## LOC107956619, Rho GDP-dissociation inhibitor 1, Gossypium hirsutum

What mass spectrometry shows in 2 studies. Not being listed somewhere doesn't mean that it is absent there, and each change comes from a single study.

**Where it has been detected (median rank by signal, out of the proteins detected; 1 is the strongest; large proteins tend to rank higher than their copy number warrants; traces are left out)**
* mature pollen [rank 280 of 4400 (1 study)]
* pollen, binucleate microspore stage [rank 640 of 4500 (1 study)]
* pollen [rank 280 of 810 (1 study)]
* pollen, uninucleate microspore stage [rank 1700 of 4400 (1 study)]
* pollen, tetrad stage [rank 2500 of 4400 (1 study)]